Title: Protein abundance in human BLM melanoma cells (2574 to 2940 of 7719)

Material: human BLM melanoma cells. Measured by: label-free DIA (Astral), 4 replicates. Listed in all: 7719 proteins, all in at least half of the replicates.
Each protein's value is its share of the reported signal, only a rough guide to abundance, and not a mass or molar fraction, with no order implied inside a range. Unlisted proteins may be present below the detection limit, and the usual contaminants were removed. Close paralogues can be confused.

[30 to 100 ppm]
Gene	Name
AAAS	Aladin
AARSD1	Alanyl-tRNA editing protein Aarsd1
ABI2	Abl interactor 2
ACOT2/ACOT1	Acyl-coenzyme A thioesterase 2, mitochondrial
ADGRE5	Adhesion G protein-coupled receptor E5
ADISSP	Adipose-secreted signaling protein
ADPGK	ADP-dependent glucokinase
AGGF1	Angiogenic factor with G patch and FHA domains 1
AGTRAP	Type-1 angiotensin II receptor-associated protein
AHCTF1	Protein ELYS
AKAP17A	A-kinase anchor protein 17A
AKAP8L	A-kinase anchor protein 8-like
ALG1	Chitobiosyldiphosphodolichol beta-mannosyltransferase
ALG8	Dolichyl pyrophosphate Glc1Man9GlcNAc2 alpha-1,3-glucosyltransferase
ANAPC7	Anaphase-promoting complex subunit 7
ANKMY2	Ankyrin repeat and MYND domain-containing protein 2
ANKRD52	Serine/threonine-protein phosphatase 6 regulatory ankyrin repeat subunit C
AP3S1	AP-3 complex subunit sigma-1
APC	Adenomatous polyposis coli protein
ARHGAP18	Rho GTPase-activating protein 18
ARHGAP35	Rho GTPase-activating protein 35
ARID2	AT-rich interactive domain-containing protein 2
ARK2N	Protein ARK2N
ARMC10	Armadillo repeat-containing protein 10
ASCC1	Activating signal cointegrator 1 complex subunit 1
ASCC3	Activating signal cointegrator 1 complex subunit 3
ATP5MK	ATP synthase F(0) complex subunit k, mitochondrial
ATP6V0D1	V-type proton ATPase subunit d 1
BABAM2	BRISC and BRCA1-A complex member 2
BAZ1A	Bromodomain adjacent to zinc finger domain protein 1A
BCL10	B-cell lymphoma/leukemia 10
BCL2L1	Bcl-2-like protein 1
BDH1	D-beta-hydroxybutyrate dehydrogenase, mitochondrial
BET1	BET1 homolog
BET1L	BET1-like protein
BLM	RecQ-like DNA helicase BLM
BROX	BRO1 domain-containing protein BROX
BTAF1	TATA-binding protein-associated factor 172
C1D	Nuclear nucleic acid-binding protein C1D
C2orf49	Ashwin
CASP8	Caspase-8
CCDC137	Coiled-coil domain-containing protein 137
CCDC25	Coiled-coil domain-containing protein 25
CDC123	Translation initiation factor eIF2 assembly protein
CDC40	Pre-mRNA-processing factor 17
CDK11B	Cyclin-dependent kinase 11B
CDK2AP1/CDK2AP2	Cyclin-dependent kinase 2-associated protein 1
CDK5	Cyclin-dependent kinase 5
CDK7	Cyclin-dependent kinase 7
CEBPB	CCAAT/enhancer-binding protein beta
CENPB	Major centromere autoantigen B
CGAS	Cyclic GMP-AMP synthase
CHAMP1	Chromosome alignment-maintaining phosphoprotein 1
CHD1	Chromodomain-helicase-DNA-binding protein 1
CHD1L	Chromodomain-helicase-DNA-binding protein 1-like
CHMP4A	Charged multivesicular body protein 4a
CKAP2	Cytoskeleton-associated protein 2
CLASP1	CLIP-associating protein 1
CLK1	Dual specificity protein kinase CLK1
COMMD9	COMM domain-containing protein 9
COPS7A	COP9 signalosome complex subunit 7a
CRACR2A	EF-hand calcium-binding domain-containing protein 4B
CSTF2	Cleavage stimulation factor subunit 2
CUTC	Copper homeostasis protein cutC homolog
CYB561D2	Transmembrane reductase CYB561D2
DAGLB	Diacylglycerol lipase-beta
DCAF13	DDB1- and CUL4-associated factor 13
DCPS	m7GpppX diphosphatase
DCTN4	Dynactin subunit 4
DCTN5	Dynactin subunit 5
DCTN6	Dynactin subunit 6
DDAH2	Putative hydrolase DDAH2
DDI2	Protein DDI1 homolog 2
DDX20	Probable ATP-dependent RNA helicase DDX20
DERL3/DERL2	Derlin-3
DHRS4L1/DHRS4	Putative dehydrogenase/reductase SDR family member 4-like 1
DHTKD1	2-oxoadipate dehydrogenase complex component E1
DHX16	Pre-mRNA-splicing factor ATP-dependent RNA helicase DHX16
DHX33	ATP-dependent RNA helicase DHX33
DHX38	Pre-mRNA-splicing factor ATP-dependent RNA helicase PRP16
DIDO1	Death-inducer obliterator 1
DLGAP5	Disks large-associated protein 5
DNAAF10	Dynein axonemal assembly factor 10
DNAJC3	DnaJ homolog subfamily C member 3
DNTTIP2	Deoxynucleotidyltransferase terminal-interacting protein 2
DOCK7	Dedicator of cytokinesis protein 7
DTD1	D-aminoacyl-tRNA deacylase 1
EARS2	Nondiscriminating glutamyl-tRNA synthetase EARS2, mitochondrial
ECHDC1	Ethylmalonyl-CoA decarboxylase
EHBP1	EH domain-binding protein 1
ELAC2	Zinc phosphodiesterase ELAC protein 2
ELP2	Elongator complex protein 2
EMC2	ER membrane protein complex subunit 2
EMC4	ER membrane protein complex subunit 4
EMC8	ER membrane protein complex subunit 8
ENAH	Protein enabled homolog
ENY2	Transcription and mRNA export factor ENY2
EPHX1	Epoxide hydrolase 1
ERAL1	GTPase Era, mitochondrial
ERBIN	Erbin
ERC1	ELKS/Rab6-interacting/CAST family member 1
ERGIC2	Endoplasmic reticulum-Golgi intermediate compartment protein 2
ERGIC3	Endoplasmic reticulum-Golgi intermediate compartment protein 3
ESF1	ESF1 homolog
EXOC4	Exocyst complex component 4
EXOSC5	Exosome complex component RRP46
FAM111B	Serine protease FAM111B
FAM114A2	Protein FAM114A2
FAM83D	Protein FAM83D
FBXO22	F-box only protein 22
FBXO28	F-box only protein 28
FECH	Ferrochelatase, mitochondrial
FKRP	Ribitol 5-phosphate transferase FKRP
FNBP1	Formin-binding protein 1
FRG1	Protein FRG1
FYTTD1	UAP56-interacting factor
GABPA	GA-binding protein alpha chain
GALNT11	Polypeptide N-acetylgalactosaminyltransferase 11
GALNT7	N-acetylgalactosaminyltransferase 7
GATD3	Glutamine amidotransferase-like class 1 domain-containing protein 3, mitochondrial
GBF1	Golgi-specific brefeldin A-resistance guanine nucleotide exchange factor 1
GCDH	Glutaryl-CoA dehydrogenase, mitochondrial
GET4	Golgi to ER traffic protein 4 homolog
GLMN	Glomulin
GLUL	Glutamine synthetase
GNA11	Guanine nucleotide-binding protein subunit alpha-11
GNAI1	Guanine nucleotide-binding protein G(i) subunit alpha-1
GNPDA2	Glucosamine-6-phosphate deaminase 2
GOLGA2	Golgin subfamily A member 2
GOLGB1	Golgin subfamily B member 1
GPX8	Probable glutathione peroxidase 8
GSPT2	Eukaryotic peptide chain release factor GTP-binding subunit ERF3B
GSTK1	Glutathione S-transferase kappa 1
GTF2A2	Transcription initiation factor IIA subunit 2
GTF2E1	General transcription factor IIE subunit 1
GTF2H2/GTF2H2C	General transcription factor IIH subunit 2
GTPBP3	5-taurinomethyluridine-[tRNA] synthase subunit GTPB3, mitochondrial
H2BC12L	Histone H2B type F-S
HAUS7	HAUS augmin-like complex subunit 7
HEXA	Beta-hexosaminidase subunit alpha
HNRNPLL	Heterogeneous nuclear ribonucleoprotein L-like
HPF1	Histone PARylation factor 1
IMPA1	Inositol monophosphatase 1
ITCH	E3 ubiquitin-protein ligase Itchy homolog
ITGA5	Integrin alpha-5
ITPA	Inosine triphosphate pyrophosphatase
KCTD15	BTB/POZ domain-containing protein KCTD15
KDM2A	Lysine-specific demethylase 2A
KDSR	3-ketodihydrosphingosine reductase
KGD4	Alpha-ketoglutarate dehydrogenase component 4
KIFC1	Kinesin-like protein KIFC1
KIN	DNA/RNA-binding protein KIN17
KLHDC4	Kelch domain-containing protein 4
KNSTRN	Small kinetochore-associated protein
L2HGDH	L-2-hydroxyglutarate dehydrogenase, mitochondrial
LAMB1	Laminin subunit beta-1
LCMT1	Leucine carboxyl methyltransferase 1
LPP	Lipoma-preferred partner
LSM1	U6 snRNA-associated Sm-like protein LSm1
LTN1	E3 ubiquitin-protein ligase listerin
LYRM7	Complex III assembly factor LYRM7
LYSMD2	LysM and putative peptidoglycan-binding domain-containing protein 2
MACO1	Macoilin
MAD1L1	Mitotic spindle assembly checkpoint protein MAD1
MAN2A1	Alpha-mannosidase 2
MAP2K3	Dual specificity mitogen-activated protein kinase kinase 3
MAP2K4	Dual specificity mitogen-activated protein kinase kinase 4
MAP7D3	MAP7 domain-containing protein 3
MAPKAPK3	MAP kinase-activated protein kinase 3
MAPKAPK5	MAP kinase-activated protein kinase 5
MCU	Calcium uniporter protein, mitochondrial
MFN2	Mitofusin-2
MIX23	Protein MIX23
MKRN2	E3 ubiquitin-protein ligase makorin-2
MMGT1	ER membrane protein complex subunit 5
MNAT1	CDK-activating kinase assembly factor MAT1
MRPL20	Large ribosomal subunit protein bL20m
MRPL54	Large ribosomal subunit protein mL54
MRPL55	Large ribosomal subunit protein mL55
MRPS11	Small ribosomal subunit protein uS11m
MRPS12	Small ribosomal subunit protein uS12m
MRPS17	Small ribosomal subunit protein uS17m
MRPS21	Small ribosomal subunit protein bS21m
MTCH1	Mitochondrial carrier homolog 1
MTMR11	Myotubularin-related protein 11
MTPN	Myotrophin
NAXD	ATP-dependent (S)-NAD(P)H-hydrate dehydratase
NCAPD3	Condensin-2 complex subunit D3
NDRG1	Protein NDRG1
NDUFA3	NADH dehydrogenase [ubiquinone] 1 alpha subcomplex subunit 3
NDUFB9	NADH dehydrogenase [ubiquinone] 1 beta subcomplex subunit 9
NEDD4	E3 ubiquitin-protein ligase NEDD4
NEDD4L	E3 ubiquitin-protein ligase NEDD4-like
NENF	Neudesin
NFKBIA	NF-kappa-B inhibitor alpha
NFU1	NFU1 iron-sulfur cluster scaffold homolog, mitochondrial
NGLY1	Peptide-N(4)-(N-acetyl-beta-glucosaminyl)asparagine amidase
NHLRC2	NHL repeat-containing protein 2
NPC1	NPC intracellular cholesterol transporter 1
NR3C1	Glucocorticoid receptor
NT5C3A	Cytosolic 5'-nucleotidase 3A
NUBP1	Cytosolic Fe-S cluster assembly factor NUBP1
NUDT11/NUDT4/NUDT10/…	Diphosphoinositol polyphosphate phosphohydrolase 3-beta
NUDT15	Nucleotide triphosphate diphosphatase NUDT15
NUP54	Nucleoporin p54
NUP98	Nuclear pore complex protein Nup98-Nup96
ODF2	Outer dense fiber protein 2
OS9	Protein OS-9
OSBPL11	Oxysterol-binding protein-related protein 11
OTUD6B	Deubiquitinase OTUD6B
PALS2	Protein PALS2
PAPOLA	Poly(A) polymerase alpha
PARN	Poly(A)-specific ribonuclease PARN
PC	Pyruvate carboxylase, mitochondrial
PCCB	Propionyl-CoA carboxylase beta chain, mitochondrial
PCLAF	PCNA-associated factor
PEF1	Peflin
PELO	Protein pelota homolog
PEX11B	Peroxisomal membrane protein 11B
PEX3	Peroxisomal biogenesis factor 3
PHLDA1	Pleckstrin homology-like domain family A member 1
PIH1D1	PIH1 domain-containing protein 1
PLAA	Phospholipase A-2-activating protein
PLOD3	Multifunctional procollagen lysine hydroxylase and glycosyltransferase LH3
PLS1	Plastin-1
PML	Protein PML
POGLUT3	Protein O-glucosyltransferase 3
POLD2	DNA polymerase delta subunit 2
POLD3	DNA polymerase delta subunit 3
POLDIP3	Polymerase delta-interacting protein 3
POLR1D	DNA-directed RNA polymerases I and III subunit RPAC2
POLR2F	DNA-directed RNA polymerases I, II, and III subunit RPABC2
POLR2G	DNA-directed RNA polymerase II subunit RPB7
POLR2I	DNA-directed RNA polymerase II subunit RPB9
POLR3C	DNA-directed RNA polymerase III subunit RPC3
POP4	Ribonuclease P protein subunit p29
PPP1R11	E3 ubiquitin-protein ligase PPP1R11
PPP1R14B	Protein phosphatase 1 regulatory subunit 14B
PPP2R5C	Serine/threonine-protein phosphatase 2A 56 kDa regulatory subunit gamma isoform
PPP2R5D	Serine/threonine-protein phosphatase 2A 56 kDa regulatory subunit delta isoform
PPP2R5E	Serine/threonine-protein phosphatase 2A 56 kDa regulatory subunit epsilon isoform
PPP4R3A	Serine/threonine-protein phosphatase 4 regulatory subunit 3A
PPP6R1	Serine/threonine-protein phosphatase 6 regulatory subunit 1
PRAF2	PRA1 family protein 2
PRC1	Protein regulator of cytokinesis 1
PREPL	Prolyl endopeptidase-like
PRIM1	DNA primase small subunit
PRPF38A	Pre-mRNA-splicing factor 38A
PRXL2B	Prostamide/prostaglandin F synthase
PTBP3	Polypyrimidine tract-binding protein 3
PTPN2	Tyrosine-protein phosphatase non-receptor type 2
PUDP	Pseudouridine-5'-phosphatase
PUM1	Pumilio homolog 1
PWP2	Periodic tryptophan protein 2 homolog
QSOX2	Sulfhydryl oxidase 2
RAB34	Ras-related protein Rab-34
RAI14	Ankycorbin
RB1CC1	RB1-inducible coiled-coil protein 1
RBM15	RNA-binding protein 15
RBM34	RNA-binding protein 34
RBM5	RNA-binding protein 5
RBX1	E3 ubiquitin-protein ligase RBX1
RCL1	RNA 3'-terminal phosphate cyclase-like protein
RCN2	Reticulocalbin-2
REEP3	Receptor expression-enhancing protein 3
RFT1	Man(5)GlcNAc(2)-PP-dolichol translocation protein RFT1
RIN1	Ras and Rab interactor 1
RNF2	E3 ubiquitin-protein ligase RING2
RNF214	RING finger protein 214
RPS6KA3	Ribosomal protein S6 kinase alpha-3
RRP8	Ribosomal RNA-processing protein 8
RSL24D1	Probable ribosome biogenesis protein RLP24
RTF1	RNA polymerase-associated protein RTF1 homolog
SAP30BP	SAP30-binding protein
SCARB1	Scavenger receptor class B member 1
SCYL2	SCY1-like protein 2
SEC23IP	SEC23-interacting protein
SEC24B	Protein transport protein Sec24B
SEL1L	Protein sel-1 homolog 1
SENP3	Sentrin-specific protease 3
SERINC1	Serine incorporator 1
SERPINB1	Leukocyte elastase inhibitor
SERPINE1	Plasminogen activator inhibitor 1
SH3KBP1	SH3 domain-containing kinase-binding protein 1
SHCBP1	SHC SH2 domain-binding protein 1
SHPK	Sedoheptulokinase
SLC20A1	Sodium-dependent phosphate transporter 1
SLC25A12	Electrogenic aspartate/glutamate antiporter SLC25A12, mitochondrial
SLC25A20	Mitochondrial carnitine/acylcarnitine carrier protein
SLC25A4	ADP/ATP translocase 1
SMAD4	Mothers against decapentaplegic homolog 4
SMAP1	Stromal membrane-associated protein 1
SMG1	Serine/threonine-protein kinase SMG1
SMTN	Smoothelin
SNTB2	Beta-2-syntrophin
SORBS3	Vinexin
SP100	Nuclear autoantigen Sp-100
SPC25	Kinetochore protein Spc25
SPOUT1	28S rRNA (uridine-N(3))-methyltransferase
SPRYD4	SPRY domain-containing protein 4
SPTLC2	Serine palmitoyltransferase 2
STAG1	Cohesin subunit SA-1
STAM	Signal transducing adapter molecule 1
STK26	Serine/threonine-protein kinase 26
STOML3	Stomatin-like protein 3
STUB1	E3 ubiquitin-protein ligase CHIP
STX5	Syntaxin-5
STXBP1	Syntaxin-binding protein 1
SYPL1	Synaptophysin-like protein 1
TACC2	Transforming acidic coiled-coil-containing protein 2
TACC3	Transforming acidic coiled-coil-containing protein 3
TAGLN	Transgelin
TBC1D13	TBC1 domain family member 13
TCEAL3	Transcription elongation factor A protein-like 3
TELO2	Telomere length regulation protein TEL2 homolog
THBS1	Thrombospondin-1
THOC1	THO complex subunit 1
THOC7	THO complex subunit 7
THUMPD1	THUMP domain-containing protein 1
THYN1	Thymocyte nuclear protein 1
TIMM13	Mitochondrial import inner membrane translocase subunit Tim13
TJP2	Tight junction protein 2
TMEM126A	Transmembrane protein 126A
TMEM201	Transmembrane protein 201
TMEM87A	Transmembrane protein 87A
TNPO2	Transportin-2
TOR1A	Torsin-1A
TRAF2	TNF receptor-associated factor 2
TRAPPC2L	Trafficking protein particle complex subunit 2-like protein
TRIM21	E3 ubiquitin-protein ligase TRIM21
TRIM44	Tripartite motif-containing protein 44
TRIP10	Cdc42-interacting protein 4
TRIP12	E3 ubiquitin-protein ligase TRIP12
TRIP4	Activating signal cointegrator 1
TRNT1	CCA tRNA nucleotidyltransferase 1, mitochondrial
TSG101	Tumor susceptibility gene 101 protein
TSR2	Pre-rRNA-processing protein TSR2 homolog
TTC27	Tetratricopeptide repeat protein 27
TTK	Dual specificity protein kinase TTK
TUBB2B	Tubulin beta-2B chain
TXN2	Thioredoxin, mitochondrial
UACA	Uveal autoantigen with coiled-coil domains and ankyrin repeats
UBE2B	Ubiquitin-conjugating enzyme E2 B
UBE2O	(E3-independent) E2 ubiquitin-conjugating enzyme
UBE2Q1	Ubiquitin-conjugating enzyme E2 Q1
UBE3A	Ubiquitin-protein ligase E3A
UBIAD1	UbiA prenyltransferase domain-containing protein 1
UBXN7	UBX domain-containing protein 7
UPF2	Regulator of nonsense transcripts 2
UQCC1	Ubiquinol-cytochrome c reductase complex assembly factor 1
UTP14A	U3 small nucleolar RNA-associated protein 14 homolog A
UTP6	U3 small nucleolar RNA-associated protein 6 homolog
VKORC1	Vitamin K epoxide reductase complex subunit 1
VKORC1L1	Vitamin K epoxide reductase complex subunit 1-like protein 1
VTI1B	Vesicle transport through interaction with t-SNAREs homolog 1B
WASHC2C/WASHC2A	WASH complex subunit 2C
WASHC5	WASH complex subunit 5
WDFY1	WD repeat and FYVE domain-containing protein 1
WDR33	pre-mRNA 3' end processing protein WDR33
WDR6	tRNA (34-2'-O)-methyltransferase regulator WDR6
WLS	Protein wntless homolog
YEATS2	YEATS domain-containing protein 2
YTHDC2	3'-5' RNA helicase YTHDC2
YTHDF1	YTH domain-containing family protein 1
YTHDF3	YTH domain-containing family protein 3
ZC3H11A	Zinc finger CCCH domain-containing protein 11A
ZC3H4	Zinc finger CCCH domain-containing protein 4